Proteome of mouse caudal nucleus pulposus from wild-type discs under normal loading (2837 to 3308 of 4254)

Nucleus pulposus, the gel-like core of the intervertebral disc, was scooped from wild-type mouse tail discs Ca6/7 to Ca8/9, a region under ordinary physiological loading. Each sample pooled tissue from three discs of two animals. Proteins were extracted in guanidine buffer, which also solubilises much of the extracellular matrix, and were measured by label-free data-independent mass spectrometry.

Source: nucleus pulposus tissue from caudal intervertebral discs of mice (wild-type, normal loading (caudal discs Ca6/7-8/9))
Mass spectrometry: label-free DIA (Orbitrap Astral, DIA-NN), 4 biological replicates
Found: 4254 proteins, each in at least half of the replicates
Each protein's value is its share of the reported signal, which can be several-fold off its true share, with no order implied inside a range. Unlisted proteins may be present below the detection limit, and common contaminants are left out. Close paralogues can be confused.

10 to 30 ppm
2410002F23Rik (RIKEN cDNA 2410002F23 gene); Aamp (Angio-associated migratory protein); Abhd16a (Phosphatidylserine lipase ABHD16A); Abhd17a (Alpha/beta hydrolase domain-containing protein 17A); Acsl3 (Fatty acid CoA ligase Acsl3); Actn2 (Alpha-actinin-2); Acy1 (Aminoacylase-1); Agap3 (Arf-GAP with GTPase, ANK repeat and PH domain-containing protein 3); Ago1 (Protein argonaute-1); Agps (Alkyldihydroxyacetonephosphate synthase, peroxisomal); Akr1c6 (Estradiol 17 beta-dehydrogenase 5); Ap5b1 (AP-5 complex subunit beta-1); Apbb1ip (Amyloid beta A4 precursor protein-binding family B member 1-interacting protein); Apod (Apolipoprotein D); Aptx (Aprataxin); Arhgap21 (Rho GTPase-activating protein 21); Arhgap35 (Rho GTPase-activating protein 35).
Atp13a1 (Endoplasmic reticulum transmembrane helix translocase); Atp5me (ATP synthase F(0) complex subunit e, mitochondrial); Atrx (Transcriptional regulator ATRX); Bnip2 (BCL2/adenovirus E1B 19 kDa protein-interacting protein 2); Brpf3 (Bromodomain and PHD finger-containing protein 3); Camsap2 (Calmodulin-regulated spectrin-associated protein 2); Cbl (E3 ubiquitin-protein ligase CBL); Ccdc158 (Coiled-coil domain-containing protein 158); Ccser2 (Serine-rich coiled-coil domain-containing protein 2); Cd68 (Macrosialin); Cdk11b (Cyclin-dependent kinase 11B); Cdk4 (Cyclin-dependent kinase 4); Cdon (Cell adhesion molecule-related/down-regulated by oncogenes); Cep170b (Centrosomal protein of 170 kDa protein B); Cers2 (Ceramide synthase 2); Cgnl1 (Cingulin-like protein 1); Chm (Rab proteins geranylgeranyltransferase component A 1).
Chpt1 (Cholinephosphotransferase 1); Cnnm2 (Metal transporter CNNM2); Cnot10 (CCR4-NOT transcription complex subunit 10); Cnot3 (CCR4-NOT transcription complex subunit 3); Commd4 (COMM domain-containing protein 4); Cpsf1 (Cleavage and polyadenylation specificity factor subunit 1); Crkl (Crk-like protein); Crot (Peroxisomal carnitine O-octanoyltransferase); Crppa (D-ribitol-5-phosphate cytidylyltransferase); Csgalnact1 (Chondroitin sulfate N-acetylgalactosaminyltransferase 1); Cyb5r1 (NADH-cytochrome b5 reductase 1); Dennd4c (DENN domain-containing protein 4C); Dgkz (Diacylglycerol kinase zeta); Dhx29 (ATP-dependent RNA helicase DHX29); Dhx36 (ATP-dependent DNA/RNA helicase DHX36); Dhx38 (RNA helicase); Dipk2a (Divergent protein kinase domain 2A).
Dmd (Dystrophin); Dnajb1 (DnaJ homolog subfamily B member 1); Dpcd (Protein DPCD); Dpp7 (Dipeptidyl peptidase 2); Dtnb (Dystrobrevin beta); Dvl2 (Segment polarity protein dishevelled homolog DVL-2); Edem3 (ER degradation-enhancing alpha-mannosidase-like protein 3); Egln1 (Egl nine homolog 1); Elmo3 (Engulfment and cell motility protein 3); Emc2 (ER membrane protein complex subunit 2); Eri3 (ERI1 exoribonuclease 3); Fam234a (Protein FAM234A); Fam3c (Protein FAM3C); Fbln1 (Fibulin-1); Fbxo4 (F-box only protein 4); Fgf2 (Fibroblast growth factor 2); Fip1l1 (Pre-mRNA 3'-end-processing factor FIP1).
Fmn1 (Formin-1); Fmnl2 (Formin-like protein 2); Fmr1 (Fragile X messenger ribonucleoprotein 1); Frmd6 (FERM domain-containing protein 6); Fuca2 (Plasma alpha-L-fucosidase); Fundc2 (FUN14 domain-containing protein 2); Gcn1 (Stalled ribosome sensor GCN1); Gfm1 (Elongation factor G, mitochondrial); Gla (Alpha-galactosidase A); Golga3 (Golgin subfamily A member 3); Gorasp1 (Golgi reassembly-stacking protein 1); Gosr2 (Golgi SNAP receptor complex member 2); Grb2 (Growth factor receptor-bound protein 2); Hba (Hemoglobin subunit alpha); Hmgcs1 (Hydroxymethylglutaryl-CoA synthase, cytoplasmic); Hnrnph2 (Heterogeneous nuclear ribonucleoprotein H2); Hsd17b7 (3-keto-steroid reductase/17-beta-hydroxysteroid dehydrogenase 7).
Ifi204 (Interferon-activable protein 204); Igkc (Immunoglobulin kappa constant); Ikbkb (Inhibitor of nuclear factor kappa-B kinase subunit beta); Il16 (Pro-interleukin-16); Ipo7 (Importin-7); Itga7 (Integrin alpha-7); Itih2 (Inter-alpha-trypsin inhibitor heavy chain H2); Kcmf1 (E3 ubiquitin-protein ligase KCMF1); Kdm4b (Lysine-specific demethylase 4B); Kdm5c (Lysine-specific demethylase 5C); Kiaa0513 (Uncharacterized protein KIAA0513); Kif13a (Kinesin-like protein KIF13A); Kirrel1 (Kin of IRRE-like protein 1); Klhl22 (Kelch-like protein 22); Klhl9 (Kelch-like protein 9); Kyat3 (Kynurenine--oxoglutarate transaminase 3); Lamtor2 (Ragulator complex protein LAMTOR2).
Lrrc57 (Leucine-rich repeat-containing protein 57); Map4k4 (Mitogen-activated protein kinase kinase kinase kinase 4); Marchf5 (E3 ubiquitin-protein ligase MARCHF5); Mavs (Mitochondrial antiviral-signaling protein); Mccc1 (Methylcrotonoyl-CoA carboxylase subunit alpha, mitochondrial); Mcm6 (DNA replication licensing factor MCM6); Med25 (Mediator of RNA polymerase II transcription subunit 25); Mettl16 (RNA N(6)-adenosine-methyltransferase METTL16); Mfn2 (Mitofusin-2); Mtmr3 (Phosphatidylinositol-3,5-bisphosphate 3-phosphatase MTMR3); Nacc1 (Nucleus accumbens-associated protein 1); Nadsyn1 (Glutamine-dependent NAD(+) synthetase); Nbas (Neuroblastoma amplified sequence); Ncdn (Neurochondrin); Ndufa10 (NADH dehydrogenase [ubiquinone] 1 alpha subcomplex subunit 10, mitochondrial); Nek1 (Serine/threonine-protein kinase Nek1); Nelfcd (Negative elongation factor D).
Nfix (Nuclear factor 1 X-type); Nhlrc3 (NHL repeat-containing protein 3); Nln (Neurolysin, mitochondrial); Nlrx1 (NLR family member X1); Nsfl1c (NSFL1 cofactor p47); Nup37 (Nucleoporin Nup37); Olfml2b (Olfactomedin-like protein 2B); Pals1 (Protein PALS1); Parg (Poly(ADP-ribose) glycohydrolase); Pcid2 (PCI domain-containing protein 2); Pde6d (Retinal rod rhodopsin-sensitive cGMP 3',5'-cyclic phosphodiesterase subunit delta); Pdpr (Pyruvate dehydrogenase phosphatase regulatory subunit, mitochondrial); Pigk (GPI-anchor transamidase); Pik3cd (Phosphatidylinositol 4,5-bisphosphate 3-kinase catalytic subunit delta isoform); Pikfyve (1-phosphatidylinositol 3-phosphate 5-kinase); Plcg1 (1-phosphatidylinositol 4,5-bisphosphate phosphodiesterase gamma-1); Plekhf1 (Pleckstrin homology domain-containing family F member 1).
Pnpla6 (Patatin-like phospholipase domain-containing protein 6); Pold1 (DNA polymerase delta catalytic subunit); Polr2g (DNA-directed RNA polymerase II subunit RPB7); Ppa2 (Inorganic pyrophosphatase 2, mitochondrial); Ppp1r3c (Protein phosphatase 1 regulatory subunit 3C); Prkd1 (Serine/threonine-protein kinase D1); Prkra (Interferon-inducible double-stranded RNA-dependent protein kinase activator A); Psen2 (Presenilin-2); Psmb10 (Proteasome subunit beta type-10); Ptgis (Prostacyclin synthase); Ptpn9 (Tyrosine-protein phosphatase non-receptor type 9); Pus1 (Pseudouridylate synthase 1 homolog); Rab4a (Ras-related protein Rab-4A); Rab6b (Ras-related protein Rab-6B); Rabgef1 (Rab5 GDP/GTP exchange factor); Rad50 (DNA repair protein RAD50); Ranbp9 (Ran-binding protein 9).
Rbm15 (RNA-binding protein 15); Reep3 (Receptor expression-enhancing protein 3); Riok3 (Serine/threonine-protein kinase RIO3); Rmc1 (Regulator of MON1-CCZ1 complex); Rpa2 (Replication protein A 32 kDa subunit); Rptor (Regulatory-associated protein of mTOR); Scaf11 (SR-related CTD-associated factor 11); Scel (Sciellin); Scyl1 (N-terminal kinase-like protein); Sema3d (Semaphorin-3D); Sgsh (Heparan N-sulfatase); Sh3kbp1 (SH3 domain-containing kinase-binding protein 1); Shoc2 (Leucine-rich repeat protein SHOC-2); Sil1 (Nucleotide exchange factor SIL1); Slc26a2 (Sulfate transporter); Slc30a9 (Proton-coupled zinc antiporter SLC30A9, mitochondrial); Slc39a8 (Metal cation symporter ZIP8).
Slc9a1 (Sodium/hydrogen exchanger 1); Smarcc2 (SWI/SNF complex subunit SMARCC2); Smoc1 (SPARC-related modular calcium-binding protein 1); Snrpd2 (Small nuclear ribonucleoprotein Sm D2); Snx4 (Sorting nexin-4); Sphk2 (Sphingosine kinase 2); Srpk2 (SRSF protein kinase 2); Srpra (Signal recognition particle receptor subunit alpha); Ssbp1 (Single-stranded DNA-binding protein, mitochondrial); St3gal6 (Type 2 lactosamine alpha-2,3-sialyltransferase); Stag1 (Cohesin subunit SA-1); Tab1 (TGF-beta-activated kinase 1 and MAP3K7-binding protein 1); Tars3 (Threonine--tRNA ligase 2, cytoplasmic); Tbc1d4 (TBC1 domain family member 4); Tbc1d5 (TBC1 domain family member 5); Tbc1d8b (TBC1 domain family member 8B); Tdrd7 (Tudor domain-containing protein 7).
Thoc2 (THO complex subunit 2); Thoc6 (THO complex subunit 6 homolog); Timp2 (Metalloproteinase inhibitor 2); Tm2d2 (TM2 domain-containing protein 2); Tmem175 (Endosomal/lysosomal proton channel TMEM175); Tmem234 (Transmembrane protein 234); Tp53rkb (EKC/KEOPS complex subunit Tp53rkb); Triobp (TRIO and F-actin-binding protein); Trpm4 (Transient receptor potential cation channel subfamily M member 4); Tsc2 (Tuberin); Ttc28 (Tetratricopeptide repeat protein 28); Ttl (Tubulin--tyrosine ligase); Txnrd2 (Thioredoxin reductase 2, mitochondrial); Tyw5 (tRNA wybutosine-synthesizing protein 5); Ube2j1 (Ubiquitin-conjugating enzyme E2 J1); Ube4a (Ubiquitin conjugation factor E4 A); Ube4b (Ubiquitin conjugation factor E4 B).
Uchl3 (Ubiquitin carboxyl-terminal hydrolase isozyme L3); Ufm1 (Ubiquitin-fold modifier 1); Uqcc1 (Ubiquinol-cytochrome c reductase complex assembly factor 1); Usp12 (Ubiquitin carboxyl-terminal hydrolase 12); Vps53 (Vacuolar protein sorting-associated protein 53 homolog); Washc5 (WASH complex subunit 5); Wdr18 (WD repeat-containing protein 18); Wdr24 (GATOR2 complex protein WDR24); Wdr35 (WD repeat-containing protein 35); Wdr37 (WD repeat-containing protein 37); Wdr45b (WD repeat domain phosphoinositide-interacting protein 3); Wdsub1 (WD repeat, SAM and U-box domain-containing protein 1); Zbtb20 (Zinc finger and BTB domain-containing protein 20); Zswim8 (Zinc finger SWIM domain-containing protein 8).

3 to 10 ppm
2900026A02Rik (RIKEN cDNA 2900026A02 gene); Abhd12 (Lysophosphatidylserine lipase ABHD12); Acp6 (Lysophosphatidic acid phosphatase type 6); Acss2 (Acetyl-coenzyme A synthetase, cytoplasmic); Acyp1 (Acylphosphatase-1); Adam9 (Disintegrin and metalloproteinase domain-containing protein 9); Adipoq (Adiponectin); Akt3 (RAC-gamma serine/threonine-protein kinase); Aldh16a1 (Aldehyde dehydrogenase family 16 member A1); Aldh1b1 (Aldehyde dehydrogenase X, mitochondrial); Anapc4 (Anaphase-promoting complex subunit 4); Ankrd44 (Serine/threonine-protein phosphatase 6 regulatory ankyrin repeat subunit B); Ankrd50 (Ankyrin repeat domain 50); Ankzf1 (tRNA endonuclease ANKZF1); Arhgef2 (Rho guanine nucleotide exchange factor 2); Arl6ip6 (ADP-ribosylation factor-like protein 6-interacting protein 6); Atg2b (Autophagy-related protein 2 homolog B); Atp1a3 (Sodium/potassium-transporting ATPase subunit alpha-3); Bbs4 (BBSome complex member BBS4); Bbs7 (BBSome complex member BBS7); Bbs9 (Protein PTHB1); Bltp3a (UHRF1 (ICBP90) binding protein 1); Bltp3b (Bridge-like lipid transfer protein family member 3B); Bod1l (Biorientation of chromosomes in cell division protein 1-like 1); Braf (Serine/threonine-protein kinase B-raf); Brat1 (Integrator complex assembly factor BRAT1); Camlg (Guided entry of tail-anchored proteins factor CAMLG); Ccnd1 (G1/S-specific cyclin-D1).
Ccpg1 (Cell cycle progression protein 1); Cd2ap (CD2-associated protein); Cd36 (Platelet glycoprotein 4); Cda (Cytidine deaminase); Chpf2 (Hexosyltransferase); Chrdl2 (Chordin-like protein 2); Chsy3 (Chondroitin sulfate synthase 3); Ciao1 (Probable cytosolic iron-sulfur protein assembly protein CIAO1); Cic (Protein capicua homolog); Clasp1 (CLIP-associating protein 1); Col5a2 (Collagen alpha-2(V) chain); Col9a2 (Collagen alpha-2(IX) chain); Cox20 (Cytochrome c oxidase assembly protein COX20, mitochondrial); Cpd (Carboxypeptidase D); Crat (Carnitine O-acetyltransferase); Crnkl1 (Crooked neck-like protein 1); Ctc1 (CST complex subunit CTC1); Ctif (CBP80/20-dependent translation initiation factor); Cwf19l1 (CWF19-like protein 1); Cyb5d2 (Neuferricin); Cyp27a1 (Sterol 26-hydroxylase, mitochondrial); Dagla (Diacylglycerol lipase-alpha); Dcaf11 (DDB1- and CUL4-associated factor 11); Dcun1d1 (DCN1-like protein 1); Ddx20 (Probable ATP-dependent RNA helicase DDX20); Ddx47 (Probable ATP-dependent RNA helicase DDX47); Dennd1b (DENN domain-containing protein 1B); Dera (Deoxyribose-phosphate aldolase).
Dgke (Diacylglycerol kinase epsilon); Disp1 (Protein dispatched homolog 1); Dnaaf10 (Dynein axonemal assembly factor 10); Dnajc13 (DnaJ heat shock protein family (Hsp40) member C13); Dock8 (Dedicator of cytokinesis protein 8); Dpf2 (Zinc finger protein ubi-d4); Dph1 (2-(3-amino-3-carboxypropyl)histidine synthase subunit 1); Dpysl4 (Dihydropyrimidinase-related protein 4); Dyrk1a (Dual specificity tyrosine-phosphorylation-regulated kinase 1A); Eeig2 (EEIG family member 2); Efemp1 (EGF-containing fibulin-like extracellular matrix protein 1); Efr3a (Protein EFR3 homolog A); Eif2s3y (Eukaryotic translation initiation factor 2 subunit 3, Y-linked); Elac2 (Zinc phosphodiesterase ELAC protein 2); Emc4 (ER membrane protein complex subunit 4); Entpd2 (Ectonucleoside triphosphate diphosphohydrolase 2); Eps15l1 (Epidermal growth factor receptor substrate 15-like 1); Etfb (Electron transfer flavoprotein subunit beta); Exosc2 (Exosome complex component RRP4); Ext2 (Exostosin-2); F8 (Coagulation factor VIII); Fads2 (Acyl-CoA 6-desaturase); Fam120b (Constitutive coactivator of peroxisome proliferator-activated receptor gamma); Fam193b (Protein FAM193B); Farsa (Phenylalanine--tRNA ligase alpha subunit); Fgg (Fibrinogen gamma chain); Fhip2a (FHF complex subunit HOOK interacting protein 2A); G3bp1 (Ras GTPase-activating protein-binding protein 1).
Gab1 (GRB2-associated-binding protein 1); Gbf1 (Golgi-specific brefeldin A-resistance guanine nucleotide exchange factor 1); Gdf6 (Growth/differentiation factor 6); Gemin5 (Gem-associated protein 5); Get1 (Guided entry of tail-anchored proteins factor 1); Gpr107 (Protein GPR107); Gpx3 (Glutathione peroxidase 3); Grwd1 (Glutamate-rich WD repeat-containing protein 1); Gsdmd (Gasdermin-D); Gsdme (Gasdermin-E); Gtf2f1 (General transcription factor IIF subunit 1); Gtf3c3 (General transcription factor IIIC, polypeptide 3); Gtf3c4 (General transcription factor 3C polypeptide 4); Gtf3c5 (General transcription factor 3C polypeptide 5); H2-K1 (H-2 class I histocompatibility antigen, K-B alpha chain); Hace1 (E3 ubiquitin-protein ligase HACE1); Hnrnph3 (Heterogeneous nuclear ribonucleoprotein H3); Hsdl2 (Hydroxysteroid dehydrogenase-like protein 2); Hycc1 (Hyccin); Ifit2 (Interferon-induced protein with tetratricopeptide repeats 2); Ifit3 (Interferon-induced protein with tetratricopeptide repeats 3); Ift88 (Intraflagellar transport protein 88 homolog); Itpk1 (Inositol-tetrakisphosphate 1-kinase); Katnb1 (Katanin p80 WD40 repeat-containing subunit B1); Kif16b (Kinesin-like protein KIF16B); Kif3a (Kinesin-like protein KIF3A); Leo1 (RNA polymerase-associated protein LEO1); Letm1 (Mitochondrial proton/calcium exchanger protein).
Lhpp (Phospholysine phosphohistidine inorganic pyrophosphate phosphatase); Lrch1 (Leucine-rich repeat and calponin homology domain-containing protein 1); Lsg1 (Large subunit GTPase 1 homolog); Mad1l1 (Mitotic spindle assembly checkpoint protein MAD1); Maea (E3 ubiquitin-protein transferase MAEA); Mapt (Microtubule-associated protein tau); Marveld1 (MARVEL domain-containing protein 1); Mcm2 (DNA replication licensing factor MCM2); Mcm4 (DNA replication licensing factor MCM4); Mff (Mitochondrial fission factor); Mib1 (E3 ubiquitin-protein ligase MIB1); Micall1 (MICAL-like protein 1); Mkrn2 (E3 ubiquitin-protein ligase makorin-2); Mpdz (Multiple PDZ domain protein); Mre11 (Double-strand break repair protein MRE11); Msto1 (Protein misato homolog 1); Mta1 (Metastasis-associated protein MTA1); Mtcl1 (Microtubule cross-linking factor 1); Mtif2 (Translation initiation factor IF-2, mitochondrial); Mtx1 (Metaxin-1); Mvk (Mevalonate kinase); Myd88 (Myeloid differentiation primary response protein MyD88); Myh4 (Myosin-4); Naprt (Nicotinate phosphoribosyltransferase); Nbeal1 (Neurobeachin like 1); Ncbp3 (Nuclear cap-binding protein subunit 3); Nifk (MKI67 FHA domain-interacting nucleolar phosphoprotein); Nle1 (Notchless protein homolog 1).
Nmd3 (60S ribosomal export protein NMD3); Nudt14 (Uridine diphosphate glucose pyrophosphatase NUDT14); Nyap1 (Neuronal tyrosine-phosphorylated phosphoinositide-3-kinase adapter 1); Osbpl11 (Oxysterol-binding protein-related protein 11); Osbpl2 (Oxysterol-binding protein-related protein 2); Ostc (Oligosaccharyltransferase complex subunit OSTC); Otud7b (OTU domain-containing protein 7B); Pafah1b3 (Platelet-activating factor acetylhydrolase IB subunit alpha1); Pals2 (Protein PALS2); Parp10 (Protein mono-ADP-ribosyltransferase PARP10); Pbld2 (Phenazine biosynthesis-like domain-containing protein 2); Pccb (Propionyl-CoA carboxylase beta chain, mitochondrial); Pcm1 (Pericentriolar material 1 protein); Pfkfb3 (6-phosphofructo-2-kinase/fructose-2,6-biphosphatase 3); Pgm5 (Phosphoglucomutase-like protein 5); Pgs1 (CDP-diacylglycerol--glycerol-3-phosphate 3-phosphatidyltransferase, mitochondrial); Pigt (GPI-anchor transamidase component PIGT); Pitrm1 (Presequence protease, mitochondrial); Pkp4 (Plakophilin-4); Plekha7 (Pleckstrin homology domain-containing family A member 7); Plpbp (Pyridoxal phosphate homeostasis protein); Polr2c (DNA-directed RNA polymerase II subunit RPB3); Ppm1h (Protein phosphatase 1H); Ppp1r12b (Protein phosphatase 1 regulatory subunit 12B); Ppp1r21 (Protein phosphatase 1 regulatory subunit 21); Ppp2r5c (Serine/threonine-protein phosphatase 2A 56 kDa regulatory subunit gamma isoform); Ppp3cb (Serine/threonine-protein phosphatase 2B catalytic subunit beta isoform); Ppp4r3a (Serine/threonine-protein phosphatase 4 regulatory subunit 3A).
Ppt1 (Palmitoyl-protein thioesterase 1); Prkar1b (cAMP-dependent protein kinase type I-beta regulatory subunit); Prmt3 (Protein arginine N-methyltransferase 3); Pus10 (tRNA pseudouridine synthase Pus10); Rad23b (UV excision repair protein RAD23 homolog B); Rap2c (Ras-related protein Rap-2c); Rapgef1 (Rap guanine nucleotide exchange factor (GEF) 1); Raph1 (Ras association (RalGDS/AF-6) and pleckstrin homology domains 1); Rbm12 (RNA-binding protein 12); Rbm3 (RNA-binding protein 3); Retreg3 (Reticulophagy regulator 3); Rfc1 (Replication factor C subunit 1); Rin1 (Ras and Rab interactor 1); Rogdi (Protein rogdi homolog); Rpap3 (RNA polymerase II-associated protein 3); Rpl23a (Large ribosomal subunit protein uL23); Rps6ka5 (Ribosomal protein S6 kinase alpha-5); Rps6kc1 (Ribosomal protein S6 kinase delta-1); Rufy3 (Protein RUFY3); Samhd1 (Deoxynucleoside triphosphate triphosphohydrolase SAMHD1); Saraf (Store-operated calcium entry-associated regulatory factor); Scd2/Scd1/Scd3 (Stearoyl-CoA desaturase 2); Sepsecs (O-phosphoseryl-tRNA(Sec) selenium transferase); Septin5 (Septin-5); Sh3d19 (SH3 domain-containing protein 19); Shmt1 (Serine hydroxymethyltransferase, cytosolic); Slc12a4 (Solute carrier family 12 member 4); Slc4a2 (Anion exchange protein 2).
Slc9a7 (Sodium/hydrogen exchanger 7); Sltm (SAFB-like transcription modulator); Smpd2 (Sphingomyelin phosphodiesterase 2); Smpdl3a (Cyclic GMP-AMP phosphodiesterase SMPDL3A); Smpdl3b (Acid sphingomyelinase-like phosphodiesterase 3b); Snw1 (SNW domain-containing protein 1); Snx7 (Sorting nexin-7); Sos1 (Son of sevenless homolog 1); Spryd4 (SPRY domain-containing protein 4); St13 (Hsc70-interacting protein); Stag2 (Cohesin subunit SA-2); Stk24 (Serine/threonine-protein kinase 24); Stn1 (CST complex subunit STN1); Stoml2 (Stomatin-like protein 2, mitochondrial); Strn4 (Striatin-4); Stx18 (Syntaxin-18); Stx6 (Syntaxin-6); Sulf1 (Extracellular sulfatase Sulf-1); Tax1bp1 (Tax1-binding protein 1 homolog); Tbc1d7 (TBC1 domain family member 7); Tbk1 (Serine/threonine-protein kinase TBK1); Telo2 (Telomere length regulation protein TEL2 homolog); Tex2 (Testis-expressed protein 2); Tfcp2 (Alpha-globin transcription factor CP2); Timm21 (Mitochondrial import inner membrane translocase subunit Tim21); Tm7sf3 (Transmembrane 7 superfamily member 3); Tmed3 (Transmembrane emp24 domain-containing protein 3); Tmem115 (Transmembrane protein 115).
Tmem201 (Transmembrane protein 201); Tmem67 (Meckelin); Tomm70 (Mitochondrial import receptor subunit TOM70); Top3b (DNA topoisomerase 3-beta-1); Tpm2 (Tropomyosin beta chain); Tpmt (Thiopurine S-methyltransferase); Tppp3 (Tubulin polymerization-promoting protein family member 3); Trim2 (Tripartite motif-containing protein 2); Tsg101 (Tumor susceptibility gene 101 protein); Tspan31 (Tetraspanin-31); Tubgcp2 (Gamma-tubulin complex component 2); Tulp3 (Tubby-related protein 3); Twf2 (Twinfilin-2); Ubp1 (Upstream-binding protein 1); Ubr1 (E3 ubiquitin-protein ligase UBR1); Uckl1 (Uridine-cytidine kinase-like 1); Vipas39 (Spermatogenesis-defective protein 39 homolog); Vps52 (Vacuolar protein sorting-associated protein 52 homolog); Wdr47 (WD repeat-containing protein 47); Wdr6 (tRNA (34-2'-O)-methyltransferase regulator WDR6); Wrnip1 (ATPase WRNIP1); Wwc2 (Protein WWC2); Wwp2 (NEDD4-like E3 ubiquitin-protein ligase WWP2); Xiap (E3 ubiquitin-protein ligase XIAP); Xrcc4 (DNA repair protein XRCC4); Yy1 (Transcriptional repressor protein YY1); Zer1 (Protein zer-1 homolog); Zfyve27 (Protrudin).
Znf638 (Zinc finger protein 638); Zw10 (Centromere/kinetochore protein zw10 homolog).